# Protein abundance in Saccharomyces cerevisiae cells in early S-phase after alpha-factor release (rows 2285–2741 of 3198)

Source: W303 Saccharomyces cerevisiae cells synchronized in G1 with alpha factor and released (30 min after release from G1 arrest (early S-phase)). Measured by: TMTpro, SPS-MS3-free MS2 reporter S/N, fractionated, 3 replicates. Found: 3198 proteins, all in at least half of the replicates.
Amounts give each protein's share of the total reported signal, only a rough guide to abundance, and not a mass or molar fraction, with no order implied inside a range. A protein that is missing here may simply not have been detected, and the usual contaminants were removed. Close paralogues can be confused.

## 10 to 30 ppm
AAT1 [Q01802]; ACE2 [P21192]; ADD66 [P36040]; ADH4 [P10127]; AEP2 [P22136]; AFG2 [P32794]; AFG3 [P39925]; AGA2 [P32781]; AHC2 [P25649]; AI1 [P03875]; AIM10 [P39965]; AIM24 [P47127]; AIM34 [Q03673].
ALG9 [P53868]; ALY2 [P47029]; AMD1 [P15274]; AME1 [P38313]; ANP1 [P32629]; APC11 [Q12157]; APL5 [Q08951]; ARF2 [P19146]; ARF3 [P40994]; ARK1 [P53974]; ARL1 [P38116]; ARP4 [P80428]; ASF1 [P32447].
ATG16 [Q03818]; ATG33 [Q06485]; ATH1 [P48016]; AVL9 [Q12500]; AVT7 [P40501]; BCH1 [Q05029]; BER1 [Q06688]; BNI1 [P41832]; BUD31 [P25337]; CAB2 [P40506]; CAB4 [P53332]; CAF16 [P43569]; CAR2 [P07991].
CCC1 [P47818]; CCL1 [P37366]; CCW14 [O13547]; CDC42 [P19073]; CDC55 [Q00362]; CDC73 [Q06697]; CEG1 [Q01159]; CHD1 [P32657]; CHS1 [P08004]; CIP1 [Q02606]; CKB2 [P38930]; CKI1 [P20485]; CNM67 [P53865].
COQ11 [Q05892]; COQ6 [P53318]; COS6 [P53344]; COX15 [P40086]; COX2 [P00410]; CPR4 [P25334]; CPR7 [P47103]; CPR8 [P53728]; CUE4 [Q04201]; CUS2 [P53830]; DBP8 [P38719]; DCW1 [P36091]; DEG1 [P31115].
DIA4 [P38705]; DIS3 [Q08162]; DOA1 [P36037]; DON1 [Q05610]; DPL1 [Q05567]; DSE4 [P53753]; DUR1,2 [P32528]; EAF5 [P39995]; ECM10 [P39987]; ECM15 [P35195]; ECM21 [P38167]; EFM5 [P53200]; EFR3 [Q03653].
ELC1 [Q03071]; ELP2 [P42935]; ELP3 [Q02908]; EMC5 [P40540]; EMP70 [P32802]; ENV9 [Q08651]; ERG29 [P40207]; ERG8 [P24521]; ERV2 [Q12284]; ERV29 [P53337]; FAR8 [Q05040]; FCY2 [P17064]; FKH1 [P40466].
FLC1 [Q08967]; FMN1 [Q03778]; FMP30 [Q02883]; FMP42 [Q04991]; FRE1 [P32791]; FSH2 [Q05015]; FTR1 [P40088]; FUI1 [P38196]; GCG1 [P32656]; GCN3 [P14741]; GEA1 [P47102]; GET2 [P40056]; GET4 [Q12125].
GIP4 [P39732]; GIR2 [Q03768]; GLC3 [P32775]; GNT1 [Q12096]; GPM3 [Q12326]; GYP7 [P48365]; HAP3 [P13434]; HBS1 [P32769]; HEM12 [P32347]; HIP1 [P06775]; HLR1 [Q04429]; HMG2 [P12684]; HPA3 [P39979].
HSL1 [P34244]; IAH1 [P41734]; IBA57 [P47158]; IES1 [P43579]; IFH1 [P39520]; IMO32 [P53219]; INO2 [P26798]; INO4 [P13902]; ISF1 [P32488]; ISU2 [Q12056]; ISY1 [P21374]; ITR1 [P30605]; JID1 [Q12350].
JJJ3 [P47138]; KAR4 [P25583]; KEL3 [Q08979]; KIN2 [P13186]; KSP1 [P38691]; KTI12 [P34253]; LAG1 [P38703]; LEM3 [P42838]; LRO1 [P40345]; LSM1 [P47017]; MAG2 [Q06436]; MAK10 [Q02197]; MAK16 [P10962].
MAL32 [P38158]; MET3 [P08536]; MID2 [P36027]; MNL2 [Q12205]; MNN11 [P46985]; MNN9 [P39107]; MNS1 [P32906]; MPT5 [P39016]; MRP35 [P53921]; MRPL32 [P25348]; MRPL4 [P36517]; MRS6 [P32864]; MSB3 [P48566].
MSB4 [Q12317]; MSH3 [P25336]; MSH6 [Q03834]; MSY1 [P48527]; MTF2 [P10849]; MTW1 [P39731]; MVB12 [P42939]; MYO1 [P08964]; MYO4 [P32492]; NAM2 [P11325]; NGL2 [Q03264]; NNR2 [P36059]; NNT1 [Q05874].
NOC2 [P39744]; NQM1 [P53228]; NUD1 [P32336]; NUP157 [P40064]; NYV1 [Q12255]; PAN3 [P36102]; PAN6 [P40459]; PBY1 [P38254]; PDE1 [P22434]; PDP3 [Q06188]; PDR5 [P33302]; PEP7 [P32609]; PET100 [P38958].
PET20 [Q99373]; PEX9 [Q04364]; PHA2 [P32452]; PHO84 [P25297]; PHO86 [P46956]; PIR1 [Q03178]; PMD1 [P32634]; PMT4 [P46971]; POC4 [Q12245]; POL12 [P38121]; POL5 [P39985]; POP5 [P28005]; POR2 [P40478].
PPN2 [P40152]; PRM2 [P40534]; PSD2 [P53037]; PSY4 [P38193]; PUS9 [Q12069]; PWP2 [P25635]; PXA2 [P34230]; RAD27 [P26793]; RAD5 [P32849]; RAD51 [P25454]; RAD6 [P06104]; RBK1 [P25332]; RCL1 [Q08096].
RCN1 [P36054]; RCO1 [Q04779]; RCR2 [Q03446]; RET1 [P22276]; RET3 [P53600]; RFA3 [P26755]; RFC3 [P38629]; RFC4 [P40339]; RGC1 [Q06108]; RIC1 [P40395]; RIM2 [P38127]; RMD9 [P53140]; RPB3 [P16370].
RPB7 [P34087]; RPD3 [P32561]; RPF1 [P38805]; RPL15B [P54780]; RPM2 [Q02773]; RPP1 [P38786]; RRG9 [P40156]; RRP43 [P25359]; RRP9 [Q06506]; RSC3 [Q06639]; RSM22 [P36056]; RTG2 [P32608]; RTT10 [Q08924].
SAG1 [P20840]; SAM50 [P53969]; SAP155 [P43612]; SAS4 [Q04003]; SCD5 [P34758]; SDH4 [P37298]; SEC22 [P22214]; SEC28 [P40509]; SEC3 [P33332]; SEC61 [P32915]; SEC7 [P11075]; SET2 [P46995]; SET3 [P36124].
SGF11 [Q03067]; SGV1 [P23293]; SIP18 [P50263]; SKG3 [Q06315]; SKI3 [P17883]; SLA2 [P33338]; SLT2 [Q00772]; SMC3 [P47037]; SME1 [Q12330]; SMY1 [P32364]; SNF11 [P38956]; SNF2 [P22082]; SNF4 [P12904].
SNP1 [Q00916]; SNZ3 [P43545]; SOG2 [Q08817]; SOL2 [P37262]; SPC105 [P53148]; SPC24 [Q04477]; SPG4 [Q04438]; SPO12 [P17123]; SPT7 [P35177]; SPT8 [P38915]; SRB6 [P32570]; SRD1 [P09007]; SRL3 [P36167].
SSB2 [P40150]; STE4 [P18851]; STE6 [P12866]; STO1 [P34160]; STP2 [P38704]; SVL3 [Q03088]; SWI6 [P09959]; SWP1 [Q02795]; TAF6 [P53040]; TAF7 [Q05021]; TAP42 [Q04372]; TBF1 [Q02457]; TDA2 [P40045].
TEL1 [P38110]; TFB1 [P32776]; TFB3 [Q03290]; TFB6 [Q08816]; TGL2 [P54857]; THI7 [Q05998]; TOP2 [P06786]; TPK1 [P06244]; TRM112 [P53738]; TRM44 [Q02648]; TRM7 [P38238]; TRM8 [Q12009]; TRS31 [Q03337].
TSC3 [Q3E790]; TYR1 [P20049]; UAF30 [Q08747]; UBC7 [Q02159]; UBP2 [Q01476]; UBX5 [Q06682]; URB1 [P34241]; URB2 [P47108]; UTP21 [Q06078]; UTP6 [Q02354]; UTR1 [P21373]; VAM3 [Q12241]; VAN1 [P23642].
VFA1 [P40080]; VHS3 [Q08438]; VPS17 [P32913]; VPS27 [P40343]; VPS62 [P53285]; VTA1 [Q06263]; WTM2 [Q12206]; XDJ1 [P39102]; YAP1802 [P53309]; YBL055C [P34220]; YBR056W [P38081]; YCK3 [P39962]; YDL129W [Q07555].
YDL144C [Q07589]; YFR018C [P43599]; YGL039W [P53183]; YGL082W [P53155]; YGL117W [P53133]; YGR210C [P42942]; YGR250C [P53316]; YHI9 [P38765]; YHP1 [Q04116]; YHR122W [P38829]; YIL161W [P40449]; YJR096W [P47137]; YJR142W [P47173].
YLR118C [Q12354]; YLR225C [Q05948]; YLR287C [Q05881]; YLR419W [Q06698]; YMC1 [P32331]; YME2 [P32843]; YMR102C [Q03177]; YPL108W [Q02872]; YPL150W [Q12152]; YPL229W [Q99395]; YPQ1 [Q12010]; YPR063C [Q12160]; YPS3 [Q12303].
YRO2 [P38079]; YSP2 [Q06681]; YTA7 [P40340]; ZNG1 [P53729].

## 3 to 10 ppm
ALG2 [P43636]; ARP8 [Q12386]; ATO3 [Q12359]; BPL1 [P48445]; CAT5 [P41735]; CDC26 [P14724]; CHS2 [P14180]; CKA1 [P15790]; CLB3 [P24870]; COQ9 [Q05779]; COS1 [P53822]; CRG1 [P38892]; CTP1 [P38152]; DGK1 [Q12382]; DIP2 [Q12220]; DOM34 [P33309]; DPP1 [Q05521]; DUF1 [Q99247]; ERG4 [P25340]; ERG7 [P38604]; ERV41 [Q04651]; EXO84 [P38261]; FDC1 [Q03034]; FLC3 [P53121]; FUN19 [P28003]; FUS2 [Q05670].
FZO1 [P38297]; GCD14 [P46959]; GCN2 [P15442]; GEA2 [P39993]; GIC1 [P38785]; GLO4 [Q12320]; GPI17 [Q04080]; HAT1 [Q12341]; HEH2 [Q03281]; HLJ1 [P48353]; HSM3 [P38348]; ITC1 [P53125]; IWR1 [Q07532]; KAP114 [P53067]; KIN1 [P13185]; MAK3 [Q03503]; MCD1 [Q12158]; MCD4 [P36051]; MCM2 [P29469]; MCM6 [P53091]; MCM7 [P38132]; MCY1 [P53206]; MGR3 [Q04472]; MRF1 [P30775]; MSH2 [P25847]; MSS18 [P08593].
NBP1 [P52919]; NOT3 [P06102]; NOT5 [Q12514]; OCA5 [P38738]; ODC2 [Q99297]; OST3 [P48439]; PAH1 [P32567]; PHD1 [P36093]; PHO90 [P39535]; PIH1 [P38768]; PPH21 [P23594]; PRO1 [P32264]; PRY2 [P36110]; RAT1 [Q02792]; RCF2 [P53721]; RCY1 [P39531]; RMT2 [Q03305]; RNA14 [P25298]; SCY1 [P53009]; SED1 [Q01589]; SED5 [Q01590]; SEH1 [P53011]; SFT1 [P43682]; SNG1 [P46950]; SNX4 [P47057]; SPC2 [Q04969].
SWI4 [P25302]; SYC1 [Q08553]; TCD2 [P36101]; TFC7 [Q12415]; TNA1 [P53322]; TRA1 [P38811]; TRM3 [Q07527]; UBP12 [P39538]; UBP13 [P38187]; UBR1 [P19812]; VNX1 [P42839]; YAP5 [P40574]; YBL059W [P34224]; YBR238C [P38330]; YDR222W [Q04925]; YEL068C [P39977]; YGL114W [P53134]; YGR117C [P53270]; YHR202W [P38887]; YKL023W [P36103]; YKR045C [P36138]; YNL035C [P53962]; YNR040W [P53736]; YPT35 [P38815].